Staphylococcus aureus Peptide methionine sulfoxide reductase MsrA 2 (msrA2)

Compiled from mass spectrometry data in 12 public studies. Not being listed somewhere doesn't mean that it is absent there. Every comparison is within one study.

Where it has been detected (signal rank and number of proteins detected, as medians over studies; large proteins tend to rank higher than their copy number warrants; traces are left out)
• cultured cells; #450 of 1400 (11 studies, middle half 390 to 570)

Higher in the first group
• Staphylococcus aureus USA300 JE2 strains grown in Mueller-Hinton broth; monensin-resistant mutant 2 vs susceptible parent strain: 1.6× (n=2)
• Staphylococcus aureus USA300 JE2 strains grown in Mueller-Hinton broth; monensin-resistant mutant 3 vs susceptible parent strain: 1.6× (n=2)
• Staphylococcus aureus USA300 JE2 strains grown in Mueller-Hinton broth; monensin-resistant mutant 4 vs susceptible parent strain: 1.9× (n=2)
• cultures of vancomycin-intermediate Staphylococcus aureus strain JKD6008 grown in Mueller-Hinton medium; vancomycin (8 µg/mL, 30 min) vs untreated: 1.8× (n=3)
• Staphylococcus aureus NCTC 8325 cultures in exponential growth phase; 3.13 µM I16 vs DMSO, exponential phase: 4.7× (n=3)
• Staphylococcus aureus NCTC 8325 cultures in stationary growth phase; 3.13 µM I16 vs DMSO, stationary phase: 3.3× (n=3)